Title: GRWD1, Glutamate-rich WD repeat-containing protein 1, Homo sapiens (entries 1 to 269 of 809)

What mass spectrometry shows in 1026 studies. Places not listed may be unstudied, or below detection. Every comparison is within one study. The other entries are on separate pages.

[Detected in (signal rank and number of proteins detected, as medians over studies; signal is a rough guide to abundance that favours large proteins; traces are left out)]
• 1321N1 cells [rank 610 of 11000 (1 study)]
• KBM-7 cells [rank 600 of 7500 (1 study)]
• 293T cells (Homo sapiens with Severe acute respiratory syndrome coronavirus 2) [rank 620 of 7600 (1 study)]
• 143B cells [rank 500 of 4500 (1 study)]
• NCI-H929 cells [rank 760 of 8500 (1 study)]
• jejunal enteroids [rank 680 of 6700 (1 study)]
• SET-2 cells [rank 700 of 5900 (1 study)]
• LP-1 cells [rank 830 of 8100 (1 study)]
• JJN-3 cells [rank 860 of 8400 (1 study)]
• LUHMES cells [rank 670 of 4700 (2 studies, 640 to 700)]
• OPM-2 cells [rank 890 of 8100 (1 study)]
• Flp-In 293 cells [rank 870 of 7700 (1 study)]
• 293T cells [rank 760 of 5400 (2 studies, 640 to 880)]
• KG-1a cells [rank 870 of 6000 (1 study)]
• NB4 cells [rank 860 of 4900 (2 studies, 590 to 1100)]
• KG-1 cells [rank 960 of 6000 (1 study)]
• HEK293 Flp-In cells [rank 1100 of 8400 (1 study)]
• LM3 cells [rank 920 of 5300 (1 study)]
• HEK293A cells [rank 860 of 4400 (1 study)]
• SaOS-2 cells [rank 970 of 5400 (2 studies, 720 to 1200)]
• UT-7 cells [rank 1000 of 5900 (1 study)]
• trophectoderm-like cells [rank 1200 of 8600 (1 study)]
• HUVEC-CS cells [rank 1000 of 5900 (1 study)]
• SeAx cells [rank 800 of 3500 (1 study)]
• Huh7 cells (Homo sapiens with Severe acute respiratory syndrome coronavirus 2) [rank 1100 of 5900 (2 studies, 940 to 1200)]
• A375R cells [rank 1000 of 5600 (1 study)]
• MOLM-13 cells [rank 960 of 4800 (4 studies, 720 to 1000)]
• EOL-1 cells [rank 1100 of 5900 (1 study)]
• KMS-34 cells [rank 980 of 4700 (1 study)]
• RPMI-8226 cells [rank 1100 of 6200 (2 studies, 1000 to 1300)]
• MV4-11 cells [rank 1200 of 6300 (6 studies, 1100 to 1600)]
• DAOY cells [rank 1100 of 5900 (2 studies)]
• HEK293 cells [rank 1100 of 5900 (49 studies, middle half 930 to 1600)]
• PL-21 cells [rank 1100 of 5700 (1 study)]
• SW480 cells [rank 1200 of 6700 (8 studies, middle half 1100 to 1400)]
• AsPC-1 cells [rank 1100 of 5300 (2 studies, 780 to 1400)]
• A549 cells (Homo sapiens with Human adenovirus C serotype 5) [rank 1100 of 5600 (1 study)]
• NCH82 cells [rank 760 of 2600 (1 study)]
• HEL92.1.7 cells [rank 1100 of 5800 (1 study)]
• T-REx-293 cells [rank 1300 of 7100 (2 studies, 870 to 1600)]
• U937 cells [rank 1100 of 5400 (6 studies, 850 to 2100)]
• PLB-985 cells [rank 1200 of 5900 (1 study)]
• A673 cells [rank 1200 of 5900 (2 studies, 1100 to 1200)]
• MM6 cells [rank 1200 of 5900 (1 study)]
• H4 cells [rank 1100 of 5100 (1 study)]
• T-ALL cells [rank 1100 of 4800 (2 studies, 750 to 1400)]
• SNU-C5 cells (Homo sapiens with Escherichia coli) [rank 1500 of 9100 (1 study)]
• NCI-H23 cells [rank 1100 of 5400 (2 studies, 680 to 1600)]
• A2780 cells [rank 1300 of 7300 (3 studies, 1100 to 2200)]
• HEK293T cells [rank 1100 of 5100 (48 studies, middle half 900 to 1300)]
• OCI-AML5 cells [rank 1200 of 5900 (1 study)]
• TIG-3 cells [rank 1300 of 6700 (1 study)]
• HEL cells [rank 1200 of 5500 (1 study)]
• SW1990 cells [rank 1300 of 7000 (1 study)]
• lymphoma cell lines [rank 1500 of 9100 (1 study)]
• RD cells [rank 1400 of 7700 (2 studies, 1200 to 1600)]
• HCCLM3 cells [rank 1200 of 5800 (1 study)]
• HAP1 cells [rank 1400 of 7000 (12 studies, middle half 1100 to 1700)]
• OCI-AML2 cells [rank 1200 of 5200 (2 studies, 1100 to 1300)]
• SK-MEL-2 cells [rank 1300 of 6600 (1 study)]
• BLM cells [rank 1400 of 7700 (1 study)]
• H1299 cells [rank 1400 of 7300 (3 studies, 1100 to 3200)]
• AC16 cells (Homo sapiens with Severe acute respiratory syndrome coronavirus 2) [rank 1100 of 4400 (1 study)]
• U1 cells (Homo sapiens with Human immunodeficiency virus 1) [rank 1300 of 6400 (1 study)]
• SNU-C5 cells [rank 1500 of 8000 (1 study)]
• LN-229 cells [rank 880 of 2900 (1 study)]
• RS4;11 cells [rank 1300 of 5800 (1 study)]
• HL-60 cells [rank 1100 of 4600 (6 studies, 700 to 1200)]
• LS180 cells [rank 1700 of 11000 (1 study)]
• A549 cells (Homo sapiens with Severe acute respiratory syndrome coronavirus 2) [rank 1100 of 4100 (4 studies, 950 to 1900)]
• MO3.13 cells [rank 740 of 2000 (3 studies, 590 to 1100)]
• NCI-H1568 cells [rank 1400 of 7200 (1 study)]
• OECM-1 cells [rank 1400 of 6700 (1 study)]
• A549 cells (Homo sapiens with Influenza B virus) [rank 1200 of 5300 (1 study)]
• Patu-T cells [rank 890 of 2800 (1 study)]
• gastric cancer cell lines [rank 1500 of 7500 (1 study)]
• ME-1 cells [rank 1300 of 5800 (1 study)]
• SD-1 cells [rank 1300 of 5700 (1 study)]
• RKO cells [rank 1200 of 5200 (9 studies, middle half 1100 to 1600)]
• SIG-M5 cells [rank 1300 of 5800 (1 study)]
• A549-hACE2 cells (Homo sapiens with Severe acute respiratory syndrome coronavirus 2) [rank 1400 of 6700 (1 study)]
• SK-MEL-147 cells [rank 1500 of 8000 (1 study)]
• HEK293T cells (Homo sapiens with Severe acute respiratory syndrome coronavirus 2) [rank 1300 of 5200 (1 study)]
• Mono-Mac-6 cells [rank 1400 of 6000 (1 study)]
• HPAC cells [rank 1400 of 6100 (1 study)]
• Jurkat cells [rank 1400 of 5900 (18 studies, middle half 1200 to 1600)]
• pancreatic cancer cells [rank 1400 of 6300 (3 studies, 1200 to 2200)]
• EBC-1 cells [rank 1200 of 5000 (2 studies, 800 to 1700)]
• C1R cells [rank 840 of 2200 (1 study)]
• UM-UC-3 cells [rank 1100 of 4100 (2 studies, 810 to 1500)]
• SK-BR-3 cells [rank 1300 of 5600 (3 studies, 1000 to 3000)]
• Ewing sarcoma cells [rank 1500 of 7300 (1 study)]
• imBMEP-A cells [rank 1100 of 3500 (1 study)]
• SW620 cells [rank 1500 of 6700 (4 studies, 1300 to 2100)]
• LPS141 cells [rank 1500 of 6600 (1 study)]
• iPSC-derived endothelial cells [rank 1500 of 6700 (1 study)]
• cultured breast cell line [rank 1500 of 6900 (1 study)]
• MIA PaCa-2 cells [rank 1300 of 5200 (12 studies, middle half 1100 to 1600)]
• A549-hACE2 cells [rank 1500 of 6700 (1 study)]
• DU145 cells [rank 1400 of 6200 (2 studies, 920 to 2000)]
• A549 cells [rank 1500 of 6300 (28 studies, middle half 1200 to 1700)]
• MOLT-4 cells [rank 1400 of 5600 (2 studies, 1100 to 1600)]
• TEX cells [rank 1500 of 6800 (1 study)]
• hESC-derived organoids [rank 1600 of 7200 (1 study)]
• NT2-D1 cells [rank 1300 of 4800 (1 study)]
• iPSC-derived cardiomyocyte differentiation culture [rank 1200 of 4400 (1 study)]
• Huh7 xenograft tumor (Homo sapiens with Mus musculus) [rank 1200 of 4400 (1 study)]
• LS174T cells [rank 1300 of 4700 (2 studies, 1100 to 1400)]
• HK-2 cells (Homo sapiens with Severe acute respiratory syndrome coronavirus 2) [rank 1200 of 4300 (1 study)]
• P12-ICHIKAWA cells [rank 1100 of 3300 (1 study)]
• SK-N-SH cells (Homo sapiens with Severe acute respiratory syndrome coronavirus 2) [rank 1300 of 4600 (1 study)]
• RT-112 cells [rank 950 of 2600 (2 studies, 820 to 1100)]
• Kasumi-1 cells [rank 1300 of 4500 (3 studies, 970 to 1600)]
• NCI-H2030 cells [rank 1400 of 5600 (2 studies, 1300 to 1500)]
• KARPAS-45 cells [rank 1100 of 3400 (1 study)]
• 1BR3-hTERT cells [rank 1600 of 7400 (1 study)]
• MelJuSo cells [rank 1400 of 5000 (2 studies, 1300 to 1400)]
• CD4+ T cells [rank 1700 of 7700 (3 studies, 1300 to 2200)]
• Mast97 cells [rank 1800 of 8700 (1 study)]
• HMC3 cells [rank 1700 of 8100 (2 studies, 1600 to 1900)]
• ALL-SIL cells [rank 1100 of 3300 (1 study)]
• MEL202 R625G-DEG cells [rank 1700 of 7900 (1 study)]
• naive pluripotent stem cells [rank 1300 of 4300 (1 study)]
• jejunal mucosa [rank 1600 of 6400 (1 study)]
• KYSE-270 cells [rank 1800 of 8300 (1 study)]
• AGS cells [rank 1400 of 5300 (3 studies, 980 to 1600)]
• A431/CCKBR cells [rank 1200 of 3500 (1 study)]
• A375 cells [rank 1500 of 5800 (13 studies, middle half 1300 to 1800)]
• triple-negative breast cancer cells [rank 940 of 2300 (1 study)]
• hematopoietic stem cells [rank 1200 of 3500 (1 study)]
• NCI-H292 cells [rank 1500 of 6000 (1 study)]
• CCRF-CEM cells [rank 1200 of 3600 (1 study)]
• Expi293F cells [rank 1200 of 3400 (1 study)]
• IMR-32 cells [rank 1100 of 3200 (1 study)]
• ML-2 cells [rank 1500 of 5800 (1 study)]
• brain endothelial cells [rank 1900 of 8500 (1 study)]
• HCT116 cells [rank 1500 of 5300 (33 studies, middle half 1100 to 2000)]
• LNCaP AI cells [rank 1700 of 6700 (1 study)]
• OCI-Ly1 cells [rank 1800 of 7900 (1 study)]
• SK-N-BE(2)-C cells [rank 1400 of 4700 (1 study)]
• Caco-2 cells [rank 1500 of 5700 (4 studies, 980 to 3600)]
• A549 cells (Homo sapiens with Influenza A virus) [rank 1700 of 7100 (4 studies, 1200 to 2000)]
• Huh-7 Lunet cells [rank 1100 of 2700 (1 study)]
• ECRF24 cells [rank 1200 of 3300 (1 study)]
• DLD-1 cells [rank 1300 of 3800 (9 studies, middle half 1200 to 1400)]
• Huh7 cells [rank 1800 of 7400 (9 studies, middle half 1500 to 2100)]
• BJ-5ta cells [rank 1700 of 6400 (1 study)]
• coronary artery endothelial cells [rank 1400 of 4700 (3 studies, 1300 to 2000)]
• induced pluripotent stem cells [rank 1800 of 7300 (18 studies, middle half 1100 to 2200)]
• CHP-212 cells [rank 910 of 1900 (1 study)]
• SKM-1 cells [rank 1600 of 6000 (1 study)]
• AC16 cells [rank 1700 of 6500 (2 studies, 1400 to 2000)]
• KM12C cells [rank 1700 of 6800 (1 study)]
• pluripotent stem cells [rank 1600 of 5600 (1 study)]
• HBEC3-KT cells [rank 1400 of 4600 (1 study)]
• U2OS cells [rank 1500 of 5200 (18 studies, middle half 1400 to 2000)]
• MAST109 cells [rank 2000 of 8700 (1 study)]
• Calu-3 cells (Homo sapiens with Severe acute respiratory syndrome coronavirus 2) [rank 1800 of 7400 (4 studies, 1500 to 2800)]
• cancer cell lines [rank 1700 of 6900 (2 studies, 1200 to 2300)]
• H441 cells [rank 1800 of 7600 (3 studies, 1100 to 2200)]
• SCC-25 cells [rank 1200 of 3300 (1 study)]
• IMR-90 cells [rank 1800 of 7500 (1 study)]
• KCNR cells [rank 2000 of 8700 (1 study)]
• colon cancer cells [rank 1700 of 6100 (1 study)]
• K562 cells [rank 1600 of 5900 (23 studies, middle half 1400 to 2100)]
• SU.86.86 cells [rank 1900 of 7900 (1 study)]
• Merkel cell carcinoma xenograft tumor (Homo sapiens with Mus musculus) [rank 2200 of 11000 (1 study)]
• U251 cells [rank 1600 of 5400 (3 studies, 1400 to 2100)]
• PEER cells [rank 1200 of 3400 (1 study)]
• cultured cancer cells [rank 2000 of 8300 (1 study)]
• OCI-AML3 cells [rank 1400 of 4300 (3 studies, 1300 to 1900)]
• MCF7-TR cells [rank 1200 of 3100 (1 study)]
• SK-MEL-28 cells [rank 1800 of 7000 (2 studies, 1500 to 2000)]
• glioblastoma cells [rank 1700 of 6400 (5 studies, 1500 to 3200)]
• HSC-6 cells [rank 1200 of 3200 (1 study)]
• PC-3 cells [rank 1700 of 6400 (9 studies, middle half 1700 to 1800)]
• prostate cancer cells [rank 2000 of 8400 (2 studies, 1500 to 2400)]
• MOLT-16 cells [rank 1300 of 3400 (1 study)]
• kidney endothelial cells [rank 2000 of 8500 (1 study)]
• RC-K8 cells [rank 1900 of 7800 (1 study)]
• A549-ACE2 cells (Homo sapiens with Severe acute respiratory syndrome coronavirus 2) [rank 1700 of 5700 (3 studies, 990 to 1700)]
• T cells [rank 1400 of 4000 (5 studies, 1100 to 3300)]
• SiHa cells (Homo sapiens with Human papillomavirus type 16) [rank 1400 of 3900 (1 study)]
• HT-29 cells [rank 1900 of 7100 (6 studies, 1100 to 2100)]
• iPSC-derived neural stem cells (Homo sapiens with Dengue virus) [rank 860 of 1500 (1 study)]
• low-grade serous ovarian cancer cells [rank 1300 of 3400 (1 study)]
• iPSC-derived neural stem cells [rank 860 of 1500 (1 study)]
• mobilized peripheral blood CD34+ cells [rank 2000 of 8300 (1 study)]
• Caco-2 cells (Homo sapiens with Severe acute respiratory syndrome coronavirus 2) [rank 1600 of 5100 (4 studies, 1100 to 2400)]
• lung endothelial cells [rank 2000 of 8500 (1 study)]
• choroid plexus organoids [rank 1800 of 6300 (1 study)]
• Ramos cells [rank 1500 of 4500 (5 studies, 960 to 2500)]
• D283 Med cells [rank 2200 of 9600 (1 study)]
• blastocyst [rank 1700 of 5800 (1 study)]
• KM12SM cells [rank 1800 of 6700 (1 study)]
• PSN1 cells [rank 2100 of 8900 (1 study)]
• MM.1S cells [rank 1700 of 5600 (8 studies, middle half 1100 to 1900)]
• A549-ACE2 cells (Homo sapiens with Severe acute respiratory syndrome-related coronavirus) [rank 1700 of 5700 (1 study)]
• HPB-ALL cells [rank 1300 of 3200 (1 study)]
• SW1463 cells [rank 2100 of 8600 (1 study)]
• frontal lobe [rank 1200 of 3000 (1 study)]
• Calu-3 cells [rank 2000 of 7400 (2 studies, 1800 to 2100)]
• KM12 cells [rank 1700 of 5500 (2 studies, 1400 to 1900)]
• OE33 cells [rank 1700 of 5500 (1 study)]
• SUIT-2.028 cells [rank 950 of 1700 (1 study)]
• MUTZ-3 cells [rank 1500 of 4200 (1 study)]
• SUP-T1 cells [rank 1200 of 2700 (2 studies)]
• Panc-1 cells [rank 1900 of 6600 (5 studies, 1200 to 2100)]
• HepG2 cells [rank 1800 of 6000 (20 studies, middle half 1300 to 2100)]
• colon organoids [rank 2000 of 7500 (1 study)]
• A431 cells [rank 1800 of 6200 (4 studies, 720 to 2200)]
• NCI-H1975 cells [rank 2100 of 7900 (1 study)]
• MDA-MB-231 cells [rank 1600 of 4700 (34 studies, middle half 1400 to 2200)]
• head and neck squamous cell carcinoma tumor [rank 2200 of 9200 (1 study)]
• NCI-H1650 cells [rank 1400 of 3300 (1 study)]
• CD8+ T cells [rank 1300 of 2900 (1 study)]
• N/TERT keratinocytes [rank 1600 of 4700 (1 study)]
• UPMD2 cells [rank 1300 of 3200 (1 study)]
• HPNE cells [rank 1700 of 4900 (1 study)]
• A549-ACE2 cells [rank 1800 of 5700 (3 studies, 1000 to 1800)]
• bladder cancer cell lines [rank 1700 of 4900 (1 study)]
• LM2 cells [rank 2000 of 7400 (1 study)]
• HepAD38 cells [rank 1600 of 4400 (1 study)]
• tumor pericytes [rank 1800 of 5600 (1 study)]
• Panc 10.05 cells [rank 1800 of 5500 (1 study)]
• embryonic stem cells [rank 2000 of 7200 (5 studies, 960 to 2700)]
• BE(2)-C cells [rank 1800 of 5400 (2 studies, 1700 to 1900)]
• THP-1 cells [rank 1600 of 4600 (16 studies, middle half 1400 to 2100)]
• T24 cells [rank 1600 of 4400 (4 studies, 620 to 2200)]
• HSB-2 cells [rank 1400 of 3300 (1 study)]
• iPS cells [rank 1500 of 3800 (4 studies, 1300 to 2000)]
• leukemic stem/progenitor cells [rank 2200 of 7800 (1 study)]
• MDA-MB-468 cells [rank 1800 of 5600 (5 studies, 1600 to 2700)]
• MDA-MB-435 cells [rank 1100 of 2000 (1 study)]
• brain microvascular endothelial cells [rank 1700 of 4900 (5 studies, 1600 to 2900)]
• PC-3 and PC-3M cells [rank 1300 of 2600 (1 study)]
• MNT-1 cells [rank 1900 of 5800 (2 studies, 1800 to 1900)]
• HCT-15 cells [rank 1900 of 5900 (2 studies, 1600 to 2200)]
• Huh7 cells (Homo sapiens with MERS coronavirus) [rank 2100 of 6900 (1 study)]
• neural stem cells [rank 2300 of 8400 (2 studies)]
• MCF10A cells [rank 1900 of 5600 (9 studies, middle half 1500 to 2300)]
• HaCaT cells [rank 2100 of 7100 (4 studies, 970 to 2600)]
• 22Rv1 cells [rank 1800 of 5100 (8 studies, middle half 1500 to 2100)]
• RD cells (Homo sapiens with Enterovirus A71) [rank 1300 of 2600 (1 study)]
• WPMY-1 cells [rank 1400 of 3100 (1 study)]
• A-498 cells [rank 1800 of 5300 (2 studies, 1600 to 2100)]
• LOUCY cells [rank 1500 of 3600 (1 study)]
• endothelial colony forming cells [rank 2300 of 8300 (1 study)]
• N/TERT-1 keratinocytes [rank 2100 of 6900 (1 study)]
• 92-1 cells [rank 1400 of 2900 (1 study)]
• SH-SY5Y cells [rank 2200 of 7500 (13 studies, middle half 2000 to 2300)]
• SK-OV-3 cells [rank 1600 of 3900 (5 studies, 870 to 2300)]
• Hs 578T cells [rank 1900 of 5600 (2 studies, 1600 to 2200)]
• SW48 cells [rank 1500 of 3400 (1 study)]
• CD34+ bone marrow cells [rank 1600 of 4100 (1 study)]
• UMRC-2 cells [rank 1200 of 2400 (1 study)]
• adipose-derived stem cells [rank 1400 of 3100 (1 study)]
• MD55A3 cells [rank 2200 of 7700 (1 study)]
• bone marrow plasma cells [rank 1600 of 3900 (1 study)]
• EGI-1 cells [rank 2000 of 5800 (1 study)]
• Caki-1 cells [rank 1400 of 2800 (2 studies)]
• SUM159PT cells [rank 1900 of 5600 (5 studies, 1400 to 3500)]
• A549 cells (Homo sapiens with Simian adenovirus Y25 with Severe acute respiratory syndrome coronavirus 2) [rank 2100 of 6400 (1 study)]
• keratinocytes [rank 1700 of 4200 (4 studies, 470 to 2300)]
• AMO-1 cells [rank 1600 of 3900 (2 studies, 1300 to 2000)]
• MEG-01 cells [rank 2200 of 7300 (2 studies, 940 to 3500)]
• MCF-7 cells [rank 1800 of 4800 (28 studies, middle half 1500 to 2100)]
• fibroblasts (Homo sapiens with Human betaherpesvirus 5) [rank 2200 of 6900 (1 study)]
• cardiac endothelial cells [rank 2400 of 8400 (1 study)]